**Phactr4, Phosphatase and actin regulator 4 in Rattus norvegicus**

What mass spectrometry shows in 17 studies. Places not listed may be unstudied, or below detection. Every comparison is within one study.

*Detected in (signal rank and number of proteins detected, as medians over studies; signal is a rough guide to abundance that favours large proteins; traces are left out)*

- INS-1 cells  #2000 of 5000 (1 study)
- heart primordium  #2400 of 7200 (1 study)
- urine  #1200 of 1900 (1 study)
- kidney  #2500 of 7300 (3 studies, 2300 to 3100)
- INS-1E cells  #3100 of 10000 (1 study)
- lung  #2700 of 7600 (2 studies, 2700 to 2800)
- astrocytes  #2000 of 3700 (1 study)
- glomerulus  #2700 of 6200 (1 study)
- primitive heart tube  #2900 of 7100 (1 study)
- spermatocytes  #2400 of 4300 (1 study)
- submandibular gland  #2400 of 4700 (1 study)
- kidney tubules  #2800 of 5900 (1 study)
- Sertoli cells  #2500 of 4400 (1 study)
- spermatids  #2400 of 4200 (1 study)
- neurointermediate lobe of pituitary  #3300 of 7400 (2 studies, 2700 to 4000)
- spinal cord  #3300 of 7100 (1 study)

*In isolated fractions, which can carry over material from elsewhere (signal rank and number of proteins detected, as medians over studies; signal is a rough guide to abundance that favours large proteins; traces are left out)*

- INS-1E cells, cytoplasm  #1100 of 6800 (1 study)
- L6 myoblasts, membranes  #1400 of 6200 (1 study)

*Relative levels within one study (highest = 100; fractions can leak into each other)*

- fractions of INS-1E cells: cytoplasm 100, whole 19, membranes 3, nucleus 1

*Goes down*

- membrane-enriched fraction of rat L6 myoblast cell line differentiated into myotubes; 1 day of differentiation vs undifferentiated myoblasts: 1.3× (n=3)
- membrane-enriched fraction of rat L6 myoblast cell line differentiated into myotubes; 3 days of differentiation vs undifferentiated myoblasts: 1.8× (n=3)
- membrane-enriched fraction of rat L6 myoblast cell line differentiated into myotubes; 7-day myotubes vs undifferentiated myoblasts: 2.1× (n=3)

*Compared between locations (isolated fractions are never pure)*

- Rattus norvegicus INS-1E cells; cytoplasm vs total lysate: 3.9× higher (n=3)
- Rattus norvegicus INS-1E cells; membrane fraction vs total lysate: 7.9× lower (n=3)
- Rattus norvegicus INS-1E cells; nucleus vs total lysate: 14× lower (n=3)
- Rattus norvegicus; testis vs kidney: 2.2× lower (n=4)

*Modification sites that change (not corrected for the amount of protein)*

- S136 phosphorylation (M0R7T1): differentiated rat L6 myotubes; hyperosmotic stress vs untreated: 2.8× higher (n=3)
- S143 phosphorylation (M0R7T1): differentiated rat L6 myotubes; hyperosmotic stress vs untreated: 2× lower (n=3)
- S602 phosphorylation (M0R7T1): rat cardiac cells in an in vitro model of myocardial hypertrophy and fibrosis; myocardial hypertrophy and fibrosis model vs control: 1.8× higher (n=3)
- T160 phosphorylation (M0R7T1): rat cardiac cells in an in vitro model of myocardial hypertrophy and fibrosis; myocardial hypertrophy and fibrosis model vs control: 2.1× lower (n=3)